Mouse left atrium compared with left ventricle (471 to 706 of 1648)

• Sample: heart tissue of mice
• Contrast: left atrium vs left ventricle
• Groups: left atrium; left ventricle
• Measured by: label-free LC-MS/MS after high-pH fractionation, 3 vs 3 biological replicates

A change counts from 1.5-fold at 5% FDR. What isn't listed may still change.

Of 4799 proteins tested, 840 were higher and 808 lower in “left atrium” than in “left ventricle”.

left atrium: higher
Icam1 (Intercellular adhesion molecule 1): 2.9×; Pdlim4 (PDZ and LIM domain protein 4): 2.9×; Tppp3 (Tubulin polymerization-promoting protein family member 3): 2.9×; S100a6 (Protein S100-A6): 2.9×; Eef1a1 (Elongation factor 1-alpha 1): 2.9×; Vim (Vimentin): 2.9×; Man2b2 (Epididymis-specific alpha-mannosidase): 2.9×; Usp24 (ubiquitin specific peptidase 24): 2.9×; Bgn (Biglycan): 2.9×; Tbl1x (F-box-like/WD repeat-containing protein TBL1X): 2.8×; Manba (mannosidase, beta A, lysosomal): 2.8×; Rmdn3 (Regulator of microtubule dynamics protein 3): 2.8×; Col6a2 (Collagen alpha-2(VI) chain): 2.8×; Fbln1 (Fibulin-1): 2.8×; Clu (Clusterin): 2.8×; Gpx7 (Glutathione peroxidase 7): 2.8×; Fndc3b (fibronectin type III domain containing 3B): 2.8×; Pacs2 (phosphofurin acidic cluster sorting protein 2): 2.8×; Pvalb (Parvalbumin alpha): 2.7×; Angptl2 (Angiopoietin-related protein 2): 2.7×; Pklr (pyruvate kinase liver and red blood cell): 2.7×; Tmed4 (Transmembrane emp24 domain-containing protein 4): 2.7×; Uba5 (Ubiquitin-like modifier-activating enzyme 5): 2.7×; Ces1c (Carboxylesterase 1C): 2.7×; Me2 (NAD-dependent malic enzyme, mitochondrial): 2.7×; Col6a1 (Collagen alpha-1(VI) chain): 2.7×; Popdc2 (popeye domain containing 2): 2.7×; Ahnak2 (AHNAK nucleoprotein 2): 2.7×; Stab1 (stabilin 1): 2.7×; Ckmt1 (Creatine kinase U-type, mitochondrial): 2.7×.
Efemp1 (EGF-containing fibulin-like extracellular matrix protein 1): 2.7×; Armc10 (Armadillo repeat-containing protein 10): 2.7×; Scrn1 (Secernin-1): 2.7×; Sptb (spectrin beta, erythrocytic): 2.7×; Aspa (Aspartoacylase): 2.7×; Washc3 (WASH complex subunit 3): 2.7×; Enpep (Glutamyl aminopeptidase): 2.7×; Ptk2b (PTK2 protein tyrosine kinase 2 beta): 2.7×; Entpd2 (Ectonucleoside triphosphate diphosphohydrolase 2): 2.7×; Eif2b2 (Translation initiation factor eIF2B subunit beta): 2.7×; Cpn2 (Carboxypeptidase N subunit 2): 2.7×; Add2 (Beta-adducin): 2.7×; Myo5a (Unconventional myosin-Va): 2.6×; Hnrnpc (Heterogeneous nuclear ribonucleoproteins C1/C2): 2.6×; Maob (Amine oxidase [flavin-containing] B): 2.6×; Mettl7a1 (methyltransferase like 7A1): 2.6×; Emc1 (ER membrane protein complex subunit 1): 2.6×; Ace (Angiotensin-converting enzyme): 2.6×; Sfxn3 (Sideroflexin-3): 2.6×; Abcg2 (ATP-binding cassette, sub-family G (WHITE), member 2): 2.6×; Nup155 (Nuclear pore complex protein Nup155): 2.6×; Cox7b (Cytochrome c oxidase subunit 7B, mitochondrial): 2.6×; Stxbp2 (Syntaxin-binding protein 2): 2.6×; Akr1c13 (Aldo-keto reductase family 1 member C13): 2.6×; Rab5c (RAB5C, member RAS oncogene family): 2.6×; Cpt1a (Carnitine O-palmitoyltransferase 1, liver isoform): 2.6×; Itih3 (Inter-alpha-trypsin inhibitor heavy chain H3): 2.6×; Ptma (Prothymosin alpha): 2.6×; Ehd4 (EH domain-containing protein 4): 2.6×; Arfgap3 (ADP-ribosylation factor GTPase activating protein 3): 2.6×.
Lrg1 (leucine-rich alpha-2-glycoprotein 1): 2.6×; Tsn (Translin): 2.6×; Atxn10 (Ataxin-10): 2.5×; Slc25a24 (Mitochondrial adenyl nucleotide antiporter SLC25A24): 2.5×; Gstt3 (Glutathione S-transferase theta-3): 2.5×; Ptpa (Serine/threonine-protein phosphatase 2A activator): 2.5×; Flii (Protein flightless-1 homolog): 2.5×; Nt5c (5'(3')-deoxyribonucleotidase, cytosolic type): 2.5×; Nmral1 (NmrA-like family domain-containing protein 1): 2.5×; Sart3 (Spliceosome associated factor 3, U4/U6 recycling protein): 2.5×; Spcs3 (Signal peptidase complex subunit 3): 2.5×; Clec3b (C-type lectin domain family 3, member b): 2.5×; D8Ertd738e (Leydig cell tumor 10 kDa protein homolog): 2.5×; Ehbp1 (EH domain-binding protein 1): 2.5×; Smtnl2 (Smoothelin-like protein 2): 2.5×; Serpind1 (Heparin cofactor 2): 2.5×; Spta1 (Spectrin alpha chain, erythrocytic 1): 2.5×; Hacd2 (Very-long-chain (3R)-3-hydroxyacyl-CoA dehydratase 2): 2.5×; Sntb2 (syntrophin, basic 2): 2.5×; Ncoa5 (Nuclear receptor coactivator 5): 2.5×; Acy3 (N-acyl-aromatic-L-amino acid amidohydrolase (carboxylate-forming)): 2.5×; Copa (Coatomer subunit alpha): 2.5×; Col1a1 (Collagen alpha-1(I) chain): 2.5×; Arfgap1 (ADP-ribosylation factor GTPase-activating protein 1): 2.5×; Arhgap31 (Rho GTPase-activating protein 31): 2.5×; Qsox1 (Sulfhydryl oxidase 1): 2.5×; Prph (peripherin): 2.5×; Atp13a1 (Endoplasmic reticulum transmembrane helix translocase): 2.5×; Smad5/Smad1 (Mothers against decapentaplegic homolog 5): 2.5×; Rcn1 (Reticulocalbin-1): 2.5×.
Isoc1 (Isochorismatase domain-containing protein 1): 2.5×; Ptms (Parathymosin): 2.5×; Pltp (Phospholipid transfer protein): 2.5×; Aldh16a1 (aldehyde dehydrogenase 16 family, member A1): 2.5×; Palm (Paralemmin-1): 2.5×; Xirp2 (Xin actin-binding repeat-containing protein 2): 2.4×; Mtmr6 (Phosphatidylinositol-3,5-bisphosphate 3-phosphatase MTMR6): 2.4×; Dennd10 (DENN domain-containing protein 10): 2.4×; Gmppa (Mannose-1-phosphate guanylyltransferase regulatory subunit alpha): 2.4×; Ergic3 (Endoplasmic reticulum-Golgi intermediate compartment protein 3): 2.4×; Ica1 (Islet cell autoantigen 1): 2.4×; Gosr2 (Golgi SNAP receptor complex member 2): 2.4×; Os9 (Protein OS-9): 2.4×; Kcnq1 (Potassium voltage-gated channel subfamily KQT member 1): 2.4×; Tor1aip1 (Torsin-1A-interacting protein 1): 2.4×; Nucb2 (Nucleobindin-2): 2.4×; Orm1 (Alpha-1-acid glycoprotein 1): 2.4×; Fbxo22 (F-box only protein 22): 2.4×; Abcc8 (ATP-binding cassette, sub-family C (CFTR/MRP), member 8): 2.4×; Pdlim3 (PDZ and LIM domain protein 3): 2.4×; Itfg1 (T-cell immunomodulatory protein): 2.4×; Rnf14 (E3 ubiquitin-protein ligase RNF14): 2.4×; Timp3 (Metalloproteinase inhibitor 3): 2.4×; Sec14l2 (SEC14-like protein 2): 2.4×; Ikbip (IKBKB interacting protein): 2.4×; Serpina1c (serine (or cysteine) peptidase inhibitor, clade A, member 1C): 2.4×; Copb2 (Coatomer subunit beta'): 2.4×; Faf2 (FAS-associated factor 2): 2.4×.

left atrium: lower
Timm13 (Mitochondrial import inner membrane translocase subunit Tim13): 2.5×; Gtpbp3 (5-taurinomethyluridine-[tRNA] synthase subunit GTPB3, mitochondrial): 2.5×; Memo1 (mediator of cell motility 1): 2.5×; Kif16b (Kinesin-like protein KIF16B): 2.5×; Cacna2d1 (Voltage-dependent calcium channel subunit alpha-2/delta-1): 2.5×; Ndrg2 (Protein NDRG2): 2.5×; Timm22 (Mitochondrial import inner membrane translocase subunit Tim22): 2.5×; Mtss1 (metastasis suppressor 1): 2.5×; Uchl3/Uchl4 (Ubiquitin carboxyl-terminal hydrolase isozyme L3): 2.5×; Phb1 (Prohibitin 1): 2.5×; Fabp4 (Fatty acid-binding protein, adipocyte): 2.5×; Endog (Endonuclease G, mitochondrial): 2.5×; Atp1b3 (Sodium/potassium-transporting ATPase subunit beta-3): 2.5×; Nnt (nicotinamide nucleotide transhydrogenase): 2.5×; Acot7 (Cytosolic acyl coenzyme A thioester hydrolase): 2.5×; Coa6 (Cytochrome c oxidase assembly factor 6 homolog): 2.5×; Sdhb (Succinate dehydrogenase [ubiquinone] iron-sulfur subunit, mitochondrial): 2.5×; Chmp1a (Charged multivesicular body protein 1a): 2.5×; Micos10 (MICOS complex subunit Mic10): 2.5×; Pex19 (Peroxisomal biogenesis factor 19): 2.5×; Gm16286 (predicted gene 16286): 2.5×.
Mtif3 (Translation initiation factor IF-3, mitochondrial): 2.5×; Cox6c (Cytochrome c oxidase subunit 6C): 2.5×; Pter (N-acetyltaurine hydrolase): 2.5×; Sh3kbp1 (SH3 domain-containing kinase-binding protein 1): 2.5×; Lyrm4 (LYR motif-containing protein 4): 2.5×; Sirt4 (NAD-dependent protein lipoamidase sirtuin-4, mitochondrial): 2.5×; Idh3b (isocitrate dehydrogenase 3 (NAD+) beta): 2.5×; Acat1 (Acetyl-CoA acetyltransferase, mitochondrial): 2.5×; Gpd1 (Glycerol-3-phosphate dehydrogenase [NAD(+)], cytoplasmic): 2.5×; Ceacam1 (carcinoembryonic antigen-related cell adhesion molecule 1): 2.5×; Akr7a2 (Aflatoxin B1 aldehyde reductase member 2): 2.5×; Msrb2 (Methionine-R-sulfoxide reductase B2, mitochondrial): 2.5×; Hagh (hydroxyacyl glutathione hydrolase): 2.4×; Kgd4 (Alpha-ketoglutarate dehydrogenase component 4): 2.4×; Atp5f1a (ATP synthase F(1) complex subunit alpha, mitochondrial): 2.4×; Usp48 (Ubiquitin carboxyl-terminal hydrolase 48): 2.4×; Ethe1 (Persulfide dioxygenase ETHE1, mitochondrial): 2.4×; Bcas2 (Pre-mRNA-splicing factor SPF27): 2.4×; Bckdha (branched chain ketoacid dehydrogenase E1, alpha polypeptide): 2.4×; Idh2 (Isocitrate dehydrogenase [NADP], mitochondrial): 2.4×; Acaa2 (3-ketoacyl-CoA thiolase, mitochondrial): 2.4×.
Mybpc3 (myosin binding protein C, cardiac): 2.4×; Trim72 (Tripartite motif-containing protein 72): 2.4×; Fkbp3 (Peptidyl-prolyl cis-trans isomerase FKBP3): 2.4×; Alas1 (5-aminolevulinate synthase, non-specific, mitochondrial): 2.4×; Atp5mf (ATP synthase F(0) complex subunit f, mitochondrial): 2.4×; Gpt2 (Alanine aminotransferase 2): 2.4×; Hspb7 (Heat shock protein beta-7): 2.4×; Ddah1 (N(G),N(G)-dimethylarginine dimethylaminohydrolase 1): 2.4×; Mmab (Corrinoid adenosyltransferase MMAB): 2.4×; Bckdhb (2-oxoisovalerate dehydrogenase subunit beta, mitochondrial): 2.4×; Hibch (3-hydroxyisobutyryl-CoA hydrolase, mitochondrial): 2.4×; Atp5pd (ATP synthase peripheral stalk subunit d, mitochondrial): 2.4×; Mrpl54 (Large ribosomal subunit protein mL54): 2.4×; Aldh4a1 (Delta-1-pyrroline-5-carboxylate dehydrogenase, mitochondrial): 2.4×; Zbtb7a (Zinc finger and BTB domain-containing protein 7A): 2.4×; Mrpl52 (Large ribosomal subunit protein mL52): 2.4×; Ldhb (L-lactate dehydrogenase B chain): 2.4×; Jph2 (Junctophilin-2): 2.4×; Alkbh3 (alkB, alkylation repair homolog 3 (E. coli)): 2.4×; Tstd3 (Thiosulfate sulfurtransferase/rhodanese-like domain-containing protein 3): 2.4×; Gng5 (Guanine nucleotide-binding protein G(I)/G(S)/G(O) subunit gamma-5): 2.4×.
Nit2 (Omega-amidase NIT2): 2.3×; Abhd11 (sn-1-specific diacylglycerol lipase ABHD11): 2.3×; Phyh (Phytanoyl-CoA dioxygenase, peroxisomal): 2.3×; Fam136a (Protein FAM136A): 2.3×; Atp5if1 (ATPase inhibitor, mitochondrial): 2.3×; Pebp1 (Phosphatidylethanolamine-binding protein 1): 2.3×; Rpl18a (Large ribosomal subunit protein eL20): 2.3×; Mrpl53 (Large ribosomal subunit protein mL53): 2.3×; Etfb (Electron transfer flavoprotein subunit beta): 2.3×; Qdpr (Dihydropteridine reductase): 2.3×; Pcyt2 (Ethanolamine-phosphate cytidylyltransferase): 2.3×; Dnajc15 (DnaJ (Hsp40) homolog, subfamily C, member 15): 2.3×; Mrpl46 (Large ribosomal subunit protein mL46): 2.3×; Pfdn5 (Prefoldin subunit 5): 2.3×; CEFIP (Cardiac-enriched FHL2-interacting protein): 2.3×; Crip2 (Cysteine-rich protein 2): 2.3×; Mix23 (Protein MIX23): 2.3×; Rab3ip (Rab-3A-interacting protein): 2.3×; Gfm2 (Ribosome-releasing factor 2, mitochondrial): 2.3×; Glrx5 (Glutaredoxin-related protein 5, mitochondrial): 2.3×; Atp5f1c (ATP synthase F(1) complex subunit gamma, mitochondrial): 2.3×.
Lhpp (Phospholysine phosphohistidine inorganic pyrophosphate phosphatase): 2.3×; Etfa (Electron transfer flavoprotein subunit alpha, mitochondrial): 2.3×; Mrpl3 (Large ribosomal subunit protein uL3m): 2.3×; Hspa9 (Stress-70 protein, mitochondrial): 2.3×; Ndufs8 (NADH dehydrogenase [ubiquinone] iron-sulfur protein 8, mitochondrial): 2.3×; Atp5po (ATP synthase peripheral stalk subunit OSCP, mitochondrial): 2.3×; Mrpl40 (Large ribosomal subunit protein mL40): 2.3×; Clpb (Mitochondrial disaggregase): 2.3×; Mrpl47 (Large ribosomal subunit protein uL29m): 2.3×; Pcca (Propionyl-CoA carboxylase alpha chain, mitochondrial): 2.3×; Rpl28 (Large ribosomal subunit protein eL28): 2.3×; Mrpl43 (mitochondrial ribosomal protein L43): 2.2×; Reep5 (receptor accessory protein 5): 2.2×; Uqcc2 (Ubiquinol-cytochrome c reductase complex assembly factor 2): 2.2×; Mlycd (Malonyl-CoA decarboxylase, mitochondrial): 2.2×; Cdnf (Cerebral dopamine neurotrophic factor): 2.2×; Kpna2 (Importin subunit alpha-1): 2.2×; Retreg1 (Reticulophagy regulator 1): 2.2×; Agps (alkylglycerone phosphate synthase): 2.2×; Tufm (Elongation factor Tu, mitochondrial): 2.2×; Phb2 (Prohibitin-2): 2.2×.
Npm1 (Nucleophosmin): 2.2×; Pet117 (Protein PET117 homolog, mitochondrial): 2.2×; Ecsit (ECSIT homolog (Drosophila)): 2.2×; Pcdh1 (protocadherin 1): 2.2×; H1-4 (Histone H1.4): 2.2×; Dusp28 (Dual specificity phosphatase 28): 2.2×; Rsl1d1 (Ribosomal L1 domain-containing protein 1): 2.2×; Iscu (Iron-sulfur cluster assembly enzyme ISCU): 2.2×; Rpl19 (Large ribosomal subunit protein eL19): 2.2×; Sco2 (Protein SCO2 homolog, mitochondrial): 2.2×; Mcf2l (mcf.2 transforming sequence-like): 2.2×; Akr1b1 (Aldo-keto reductase family 1 member B1): 2.2×; Gpx4 (Phospholipid hydroperoxide glutathione peroxidase GPX4): 2.2×.